== rpoB, DNA-directed RNA polymerase subunit beta in Mycobacterium tuberculosis [P9WGY9] ==

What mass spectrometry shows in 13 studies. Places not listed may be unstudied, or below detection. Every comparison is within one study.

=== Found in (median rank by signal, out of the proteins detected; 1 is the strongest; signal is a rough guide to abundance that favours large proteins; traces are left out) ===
  cultured cells  rank 62 of 2000 (11 studies, middle half 16 to 160)

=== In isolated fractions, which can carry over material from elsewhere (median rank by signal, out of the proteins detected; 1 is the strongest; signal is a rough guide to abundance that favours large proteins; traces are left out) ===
  cultured cells, inner membrane domain  rank 36 of 570 (1 study)
  cultured cells, culture medium  rank 150 of 780 (1 study)

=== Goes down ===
  acid stress pH 4.5 vs pH 6.5, in culture filtrate of Mycobacterium tuberculosis clinical isolate S169 cultures: quantified only in pH 6.5 (n=3)